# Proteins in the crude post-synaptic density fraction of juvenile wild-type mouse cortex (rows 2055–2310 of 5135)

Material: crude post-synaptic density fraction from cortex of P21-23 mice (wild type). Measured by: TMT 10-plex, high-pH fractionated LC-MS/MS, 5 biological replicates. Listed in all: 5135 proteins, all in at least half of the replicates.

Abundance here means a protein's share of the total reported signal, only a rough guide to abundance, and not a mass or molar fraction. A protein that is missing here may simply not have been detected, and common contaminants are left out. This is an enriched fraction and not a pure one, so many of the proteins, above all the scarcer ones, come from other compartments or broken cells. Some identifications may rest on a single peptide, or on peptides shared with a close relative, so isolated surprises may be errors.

Gene,Protein,Share (ppm),Known location
Coasy,Bifunctional coenzyme A synthase,80,cytoplasm and mitochondrion
Galnt16,Polypeptide N-acetylgalactosaminyltransferase 16,80,Golgi
Trappc5,Trafficking protein particle complex subunit 5,80,Golgi and endoplasmic reticulum
Robo1,Roundabout homolog 1,80,cell membrane and cell projection
Nufip2,FMR1-interacting protein NUFIP2,80,nucleus and cytoplasm
Ndufb6,NADH dehydrogenase [ubiquinone] 1 beta subcomplex subunit 6,80,mitochondrion
Mdga1,MAM domain-containing glycosylphosphatidylinositol anchor protein 1,80,cell membrane
Itm2c,Integral membrane protein 2C,80,lysosome and cell membrane
Serbp1,SERPINE1 mRNA-binding protein 1,80,cytoplasm and nucleus
Hint1,Adenosine 5'-monophosphoramidase HINT1,80,cytoplasm and nucleus
Srp54,Signal recognition particle subunit SRP54,79,nucleus and cytoplasm
Lrfn3,Leucine-rich repeat and fibronectin type-III domain-containing protein 3,79,cell membrane and cell projection
Pcbp2,Poly(rC)-binding protein 2,79,nucleus and cytoplasm
Coro6,Coronin-6,79,
Acaa1a,"3-ketoacyl-CoA thiolase A, peroxisomal",79,peroxisome
Atg7,Ubiquitin-like modifier-activating enzyme ATG7,79,cytoplasm and preautophagosomal structure
Mtmr1,Phosphatidylinositol-3-phosphate phosphatase MTMR1,79,cell membrane and cytoplasm
Coq9,"Ubiquinone biosynthesis protein COQ9, mitochondrial",78,mitochondrion
Sec61b,Protein transport protein Sec61 subunit beta,78,endoplasmic reticulum
Stub1,E3 ubiquitin-protein ligase CHIP,78,cytoplasm and nucleus
Cenpv,Centromere protein V,78,chromosome and centromere
Iqcb1,IQ calmodulin-binding motif-containing protein 1,78,cytoplasm and cytoskeleton
Dcakd,Dephospho-CoA kinase domain-containing protein,78,
Atxn2,Ataxin-2,78,cytoplasm
Camkk1,Calcium/calmodulin-dependent protein kinase kinase 1,78,cytoplasm and nucleus
Sanbr,SANT and BTB domain regulator of class switch recombination,78,
Spryd4,SPRY domain-containing protein 4,78,
Grik2,"Glutamate receptor ionotropic, kainate 2",78,cell membrane and postsynaptic cell membrane
Gstk1,Glutathione S-transferase kappa 1,78,mitochondrion
Dag1,Dystroglycan 1,78,secreted and extracellular space
Ndufs5,NADH dehydrogenase [ubiquinone] iron-sulfur protein 5,78,mitochondrion
Apbb1ip,Amyloid beta A4 precursor protein-binding family B member 1-interacting protein,78,cell membrane and cell projection
Tst,Thiosulfate sulfurtransferase,78,mitochondrion
Ube2d3,Ubiquitin-conjugating enzyme E2 D3,78,cell membrane and endosome membrane
Gnpat,Dihydroxyacetone phosphate acyltransferase,78,peroxisome
Gars1,Glycine--tRNA ligase,78,cytoplasm and mitochondrion
Tm9sf4,Transmembrane 9 superfamily member 4,78,membrane and Golgi
Ksr1,Kinase suppressor of Ras 1,78,cytoplasm and membrane
Ncln,BOS complex subunit NCLN,78,endoplasmic reticulum
Nlgn3,Neuroligin-3,78,cell membrane and synapse
Hmgb1,High mobility group protein B1,77,nucleus and cytoplasm
Susd2,Sushi domain-containing protein 2,77,cell membrane
Psmb7,Proteasome subunit beta type-7,77,cytoplasm and nucleus
Prpsap2,Phosphoribosyl pyrophosphate synthase-associated protein 2,77,
Trappc11,Trafficking protein particle complex subunit 11,77,Golgi
Mapk8,Mitogen-activated protein kinase 8,77,cytoplasm and nucleus
Acan,Aggrecan core protein,77,secreted and extracellular space
Aspscr1,Tether containing UBX domain for GLUT4,77,endomembrane system and endoplasmic reticulum
Psmd12,26S proteasome non-ATPase regulatory subunit 12,77,
Arpc1b,Actin-related protein 2/3 complex subunit 1B,77,cytoplasm and cytoskeleton
Erp29,Endoplasmic reticulum resident protein 29,77,endoplasmic reticulum and melanosome
Rpl22l1,Ribosomal protein eL22-like 1,77,
Macroh2a1,Core histone macro-H2A.1,77,nucleus and chromosome
Syt7,Synaptotagmin-7,77,cell membrane and presynaptic cell membrane
Ubxn6,UBX domain-containing protein 6,77,cytoplasm and cytosol
Plpp3,Phospholipid phosphatase 3,77,cell membrane and basolateral cell membrane
Phyhip,Phytanoyl-CoA hydroxylase-interacting protein,77,
Tma7,Translation machinery-associated protein 7,77,
Nalcn,Sodium leak channel NALCN,77,cell membrane
Asah1,Acid ceramidase,77,lysosome and secreted
Txn,Thioredoxin,77,nucleus and cytoplasm
Sec62,Translocation protein SEC62,76,endoplasmic reticulum
Myo16,Unconventional myosin-XVI,76,cytoplasm
Cbarp,Voltage-dependent calcium channel beta subunit-associated regulatory protein,76,cytoplasmic vesicle and secretory vesicle
Katnb1,Katanin p80 WD40 repeat-containing subunit B1,76,cytoplasm and cytoskeleton
G6pdx,Glucose-6-phosphate 1-dehydrogenase X,76,cytoplasm and cytosol
Asic1,Acid-sensing ion channel 1,76,cell membrane and postsynaptic cell membrane
Trappc12,Trafficking protein particle complex subunit 12,76,endoplasmic reticulum and nucleus
Scyl2,SCY1-like protein 2,76,cytoplasmic vesicle and clathrin-coated vesicle
Ndufa3,NADH dehydrogenase [ubiquinone] 1 alpha subcomplex subunit 3,76,mitochondrion
Smarca5,SWI/SNF-related matrix-associated actin-dependent regulator of chromatin subfamily A member 5,76,nucleus and chromosome
Tomm34,Mitochondrial import receptor subunit TOM34,76,cytoplasm and mitochondrion
Golga4,Golgin subfamily A member 4,76,cytoplasm and Golgi
H2bc26,Histone H2B type 3-B,76,nucleus and chromosome
Amer2,APC membrane recruitment protein 2,76,cell membrane
Mlf2,Myeloid leukemia factor 2,76,cytoplasm and nucleus
Ssb,Lupus La protein homolog,76,nucleus
Ppp1r7,Protein phosphatase 1 regulatory subunit 7,76,nucleus
Vps36,Vacuolar protein-sorting-associated protein 36,76,cytoplasm and endosome
Spr,Sepiapterin reductase,76,cytoplasm
Ttc3,E3 ubiquitin-protein ligase TTC3,75,nucleus and cytoplasm
Dnajb5,DnaJ homolog subfamily B member 5,75,
Emc2,ER membrane protein complex subunit 2,75,endoplasmic reticulum
Dnajc7,DnaJ homolog subfamily C member 7,75,cytoplasm and nucleus
Lrrc8c,Volume-regulated anion channel subunit LRRC8C,75,cell membrane and endoplasmic reticulum
Ndrg3,Protein NDRG3,75,
Praf2,PRA1 family protein 2,75,endosome membrane
Agps,"Alkyldihydroxyacetonephosphate synthase, peroxisomal",75,peroxisome
Hax1,HCLS1-associated protein X-1,75,mitochondrion and endoplasmic reticulum
Cpne8,Copine-8,75,
Gadd45gip1,Large ribosomal subunit protein mL64,75,mitochondrion and nucleus
Mrps18b,Small ribosomal subunit protein mS40,75,mitochondrion
Gigyf2,GRB10-interacting GYF protein 2,75,
Shisa9,Protein shisa-9,75,cell projection and dendritic spine membrane
Mib1,E3 ubiquitin-protein ligase MIB1,75,cytoplasm and cytoskeleton
Pygb,"Glycogen phosphorylase, brain form",75,
Pdk1,"[Pyruvate dehydrogenase (acetyl-transferring)] kinase isozyme 1, mitochondrial",75,mitochondrion
Oga,Protein O-GlcNAcase,74,cytoplasm and nucleus
Tcerg1,Transcription elongation regulator 1,74,nucleus
Ndufaf7,"Protein arginine methyltransferase NDUFAF7, mitochondrial",74,mitochondrion
Bmpr2,Bone morphogenetic protein receptor type-2,74,cell membrane
Ilf3,Interleukin enhancer-binding factor 3,74,nucleus and nucleolus
Vipas39,Spermatogenesis-defective protein 39 homolog,74,cytoplasm and cytoplasmic vesicle
Rps24,Small ribosomal subunit protein eS24,74,cytoplasm and nucleus
Mob4,MOB-like protein phocein,74,cytoplasm and perinuclear region
Alpl,"Alkaline phosphatase, tissue-nonspecific isozyme",74,cell membrane and extracellular vesicle membrane
Tnpo3,Transportin-3,74,nucleus and cytoplasm
Dnajb2,DnaJ homolog subfamily B member 2,74,cytoplasm and nucleus
Macroh2a2,Core histone macro-H2A.2,74,nucleus and chromosome
Hnrnpul2,Heterogeneous nuclear ribonucleoprotein U-like protein 2,74,nucleus
Jakmip1,Janus kinase and microtubule-interacting protein 1,74,cytoplasm and cytoskeleton
Dok4,Docking protein 4,74,
Scamp1,Secretory carrier-associated membrane protein 1,73,Golgi and recycling endosome membrane
Ankrd63,Ankyrin repeat domain-containing protein 63,73,
Khsrp,Far upstream element-binding protein 2,73,nucleus and cytoplasm
Panx2,Pannexin-2,73,cell membrane and Golgi
Ptprj,Receptor-type tyrosine-protein phosphatase eta,73,cell membrane and cell projection
Eepd1,Endonuclease/exonuclease/phosphatase family domain-containing protein 1,73,
Cdc27,Cell division cycle protein 27 homolog,73,nucleus and cytoplasm
Smarca4,SWI/SNF-related matrix-associated actin-dependent regulator of chromatin subfamily A member 4,73,nucleus
Tcf25,Ribosome quality control complex subunit TCF25,73,nucleus and cytoplasm
Acbd5,Acyl-CoA-binding domain-containing protein 5,73,peroxisome
Slc38a3,Sodium-coupled neutral amino acid transporter 3,72,cell membrane and basolateral cell membrane
Meak7,MTOR-associated protein MEAK7,72,membrane and cytoplasm
Pals1,Protein PALS1,72,Golgi and cell membrane
Creld1,Protein disulfide isomerase Creld1,72,membrane
Phlda3,Pleckstrin homology-like domain family A member 3,72,cytoplasm and membrane
Pam,Peptidyl-glycine alpha-amidating monooxygenase,72,cytoplasmic vesicle and secretory vesicle membrane
Kif5a,Kinesin heavy chain isoform 5A,72,cytoplasm and perinuclear region
Slc39a6,Zinc transporter ZIP6,72,cell membrane and cell projection
Slc27a1,Long-chain fatty acid transport protein 1,72,cell membrane and mitochondrion
Fhl2,Four and a half LIM domains protein 2,72,cytoplasm and nucleus
Supt5h,Transcription elongation factor SPT5,72,nucleus
Nt5e,5'-nucleotidase,72,cell membrane
Mrps31,Small ribosomal subunit protein mS31,72,mitochondrion
Tsc1,Hamartin,72,lysosome and cytoplasm
Eif3e,Eukaryotic translation initiation factor 3 subunit E,72,cytoplasm and nucleus
Rbfox3,RNA binding protein fox-1 homolog 3,72,nucleus and cytoplasm
Sbds,Ribosome maturation protein SBDS,72,cytoplasm and nucleus
Ngly1,Peptide-N(4)-(N-acetyl-beta-glucosaminyl)asparagine amidase,71,cytoplasm
Pten,"Phosphatidylinositol 3,4,5-trisphosphate 3-phosphatase and dual-specificity protein phosphatase PTEN",71,cytoplasm and nucleus
Cnnm1,Metal transporter CNNM1,71,cell membrane
Copg1,Coatomer subunit gamma-1,71,cytoplasm and cytosol
H1-4,Histone H1.4,71,nucleus and chromosome
Tpm4,Tropomyosin alpha-4 chain,71,cytoplasm and cytoskeleton
Armcx2,Armadillo repeat-containing X-linked protein 2,71,mitochondrion
Nr3c1,Glucocorticoid receptor,71,cytoplasm and nucleus
Atp6v1f,V-type proton ATPase subunit F,71,cytoplasmic vesicle and secretory vesicle
Eif4enif1,Eukaryotic translation initiation factor 4E transporter,71,cytoplasm and nucleus
Kazn,Kazrin,71,cell junction and nucleus
Rbm26,RNA-binding protein 26,71,
Dnajb1,DnaJ homolog subfamily B member 1,71,cytoplasm and nucleus
Mrpl57,Large ribosomal subunit protein mL63,71,mitochondrion
Fis1,Mitochondrial fission 1 protein,71,mitochondrion and peroxisome
Ywhab,14-3-3 protein beta/alpha,71,cytoplasm and melanosome
Rab27b,Ras-related protein Rab-27B,71,membrane and late endosome
Macrod1,ADP-ribose glycohydrolase MACROD1,71,nucleus
Map2k6,Dual specificity mitogen-activated protein kinase kinase 6,71,nucleus and cytoplasm
Slc6a17,Sodium-dependent neutral amino acid transporter SLC6A17,70,cytoplasmic vesicle and secretory vesicle
Pip4p2,"Type 2 phosphatidylinositol 4,5-bisphosphate 4-phosphatase",70,late endosome membrane and lysosome
Eif4a2,Eukaryotic initiation factor 4A-II,70,
Abhd17b,Alpha/beta hydrolase domain-containing protein 17B,70,cell membrane and recycling endosome membrane
Gcdh,"Glutaryl-CoA dehydrogenase, mitochondrial",70,mitochondrion
Cops2,COP9 signalosome complex subunit 2,70,cytoplasm and nucleus
Ghitm,Growth hormone-inducible transmembrane protein,70,mitochondrion
Dnajb4,DnaJ homolog subfamily B member 4,70,cytoplasm and cell membrane
Ankrd34b,Ankyrin repeat domain-containing protein 34B,70,cytoplasm and nucleus
Eif4b,Eukaryotic translation initiation factor 4B,70,
Gpt2,Alanine aminotransferase 2,70,
Usp8,Ubiquitin carboxyl-terminal hydrolase 8,70,cytoplasm and nucleus
Arhgef17,Rho guanine nucleotide exchange factor 17,70,
Tmem94,Transmembrane protein 94,70,endoplasmic reticulum
Ralgps1,Ras-specific guanine nucleotide-releasing factor RalGPS1,70,cytoplasm and cell membrane
Kcnj4,Inward rectifier potassium channel 4,70,cell membrane and postsynaptic cell membrane
Uvrag,UV radiation resistance-associated protein,70,late endosome and lysosome
Gmfb,Glia maturation factor beta,70,
Mrpl21,Large ribosomal subunit protein bL21m,70,mitochondrion
Haghl,Hydroxyacylglutathione hydrolase-like protein,70,
Srpk1,SRSF protein kinase 1,70,cytoplasm and nucleus
Araf,Serine/threonine-protein kinase A-Raf,70,
Sema4d,Semaphorin-4D,70,cell membrane
Frs3,Fibroblast growth factor receptor substrate 3,70,membrane
Ppm1h,Protein phosphatase 1H,69,nucleus and cytoplasm
Plxna3,Plexin-A3,69,cell membrane
Hectd1,E3 ubiquitin-protein ligase HECTD1,69,
Miga1,Mitoguardin 1,69,mitochondrion
Usp10,Ubiquitin carboxyl-terminal hydrolase 10,69,cytoplasm and nucleus
Slc17a6,Vesicular glutamate transporter 2,69,cytoplasmic vesicle and secretory vesicle
Trappc3,Trafficking protein particle complex subunit 3,69,Golgi and endoplasmic reticulum
Psmb5,Proteasome subunit beta type-5,69,cytoplasm and nucleus
Plekhg5,Pleckstrin homology domain-containing family G member 5,69,cytoplasm and perinuclear region
Mccc2,"Methylcrotonoyl-CoA carboxylase beta chain, mitochondrial",69,mitochondrion
Cttnbp2nl,CTTNBP2 N-terminal-like protein,69,cell projection and lamellipodium
Dennd4b,DENN domain-containing protein 4B,69,Golgi
Tiprl,TIP41-like protein,69,cytoplasm
Eif4e,Eukaryotic translation initiation factor 4E,69,cytoplasm and p-body
Pikfyve,1-phosphatidylinositol 3-phosphate 5-kinase,69,endosome membrane and early endosome membrane
Rftn1,Raftlin,69,cell membrane and cytoplasm
Ulk1,Serine/threonine-protein kinase ULK1,69,cytoplasm and cytosol
Ric8a,Chaperone Ric-8A,69,cytoplasm and cell cortex
Cox7a2l,"Cytochrome c oxidase subunit 7A2-like, mitochondrial",69,mitochondrion
Nt5dc3,5'-nucleotidase domain-containing protein 3,69,
Itpa,Inosine triphosphate pyrophosphatase,68,cytoplasm
Capzb,F-actin-capping protein subunit beta,68,cytoplasm and cytoskeleton
Aldh2,"Aldehyde dehydrogenase, mitochondrial",68,mitochondrion
Mrps5,Small ribosomal subunit protein uS5m,68,mitochondrion
Cdkn2aip,CDKN2A-interacting protein,68,nucleus and nucleoplasm
Gosr1,Golgi SNAP receptor complex member 1,68,Golgi
Fxr2,RNA-binding protein FXR2,68,cytoplasm and cytoplasmic ribonucleoprotein granule
Kif3c,Kinesin-like protein KIF3C,68,cytoplasm and cytoskeleton
Flrt2,Leucine-rich repeat transmembrane protein FLRT2,68,cell membrane and endoplasmic reticulum
Sorcs1,VPS10 domain-containing receptor SorCS1,68,membrane
Sri,Sorcin,68,cytoplasm and sarcoplasmic reticulum membrane
Vps35l,VPS35 endosomal protein-sorting factor-like,68,membrane and endosome
Fbxl20,F-box/LRR-repeat protein 20,68,cytoplasm
Ulk3,Serine/threonine-protein kinase ULK3,68,cytoplasm
Zfyve1,Zinc finger FYVE domain-containing protein 1,68,Golgi and endoplasmic reticulum
Ube3a,Ubiquitin-protein ligase E3A,68,cytoplasm and nucleus
Sec13,Protein SEC13 homolog,68,cytoplasmic vesicle and copii-coated vesicle membrane
Ergic3,Endoplasmic reticulum-Golgi intermediate compartment protein 3,68,endoplasmic reticulum and Golgi
Mrpl1,Large ribosomal subunit protein uL1m,68,mitochondrion
Slirp,"SRA stem-loop-interacting RNA-binding protein, mitochondrial",67,mitochondrion and nucleus
Slc25a19,Mitochondrial thiamine pyrophosphate carrier,67,mitochondrion
Csk,Tyrosine-protein kinase CSK,67,cytoplasm and cell membrane
Unc13c,Protein unc-13 homolog C,67,cytoplasm and membrane
Pitpnm3,Membrane-associated phosphatidylinositol transfer protein 3,67,endomembrane system
Ipo4,Importin-4,67,cytoplasm and nucleus
Shoc2,Leucine-rich repeat protein SHOC-2,67,cytoplasm and nucleus
Kif21b,Kinesin-like protein KIF21B,67,cytoplasm and cytoskeleton
Eif2a,Eukaryotic translation initiation factor 2A,67,
Grm4,Metabotropic glutamate receptor 4,67,cell membrane
Hmgcs2,"Hydroxymethylglutaryl-CoA synthase, mitochondrial",67,mitochondrion
Stk24,Serine/threonine-protein kinase 24,67,cytoplasm and nucleus
Pex1,Peroxisomal ATPase PEX1,67,cytoplasm and cytosol
Pdxp,Chronophin,67,cytoplasm and cytosol
Elavl1,ELAV-like protein 1,67,cytoplasm and nucleus
Prps1,Ribose-phosphate pyrophosphokinase 1,67,
Cops3,COP9 signalosome complex subunit 3,67,cytoplasm and nucleus
Sh3glb1,Endophilin-B1,67,cytoplasm and Golgi
Chl1,Neural cell adhesion molecule L1-like protein,67,cell membrane and secreted
Gart,Trifunctional purine biosynthetic protein adenosine-3,66,
Glipr2,Golgi-associated plant pathogenesis-related protein 1,66,Golgi
Serpinh1,Serpin H1,66,endoplasmic reticulum
Rufy2,RUN and FYVE domain-containing protein 2,66,nucleus
Stx5,Syntaxin-5,66,endoplasmic reticulum and Golgi
Supv3l1,"ATP-dependent RNA helicase SUPV3L1, mitochondrial",66,nucleus and mitochondrion
Dhx15,ATP-dependent RNA helicase DHX15,66,nucleus and nucleolus
Mtmr9,Myotubularin-related protein 9,66,cytoplasm and cell projection
Eif4h,Eukaryotic translation initiation factor 4H,66,cytoplasm and perinuclear region
Cdh4,Cadherin-4,66,cell membrane
Hcn1,Potassium/sodium hyperpolarization-activated cyclic nucleotide-gated channel 1,66,cell membrane
Grik5,"Glutamate receptor ionotropic, kainate 5",66,cell membrane and postsynaptic cell membrane
Mrps16,Small ribosomal subunit protein bS16m,66,mitochondrion
Tomm20,Mitochondrial import receptor subunit TOM20 homolog,66,mitochondrion
Zmat2,Zinc finger matrin-type protein 2,66,nucleus
Psmd14,26S proteasome non-ATPase regulatory subunit 14,66,